# OPA1 OPA1 mitochondrial dynamin like GTPase, Chlorocebus sabaeus

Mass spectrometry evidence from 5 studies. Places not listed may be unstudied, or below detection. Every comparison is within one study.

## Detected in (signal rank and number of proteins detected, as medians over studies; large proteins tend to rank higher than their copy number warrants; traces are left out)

* Vero E6 cells; #820 of 5100 (2 studies, 550 to 1100)
* Vero E6 cells (Chlorocebus sabaeus with Severe acute respiratory syndrome coronavirus 2); #1100 of 4300 (4 studies, 580 to 1300)
* COS-7 cells; #1600 of 7900 (1 study)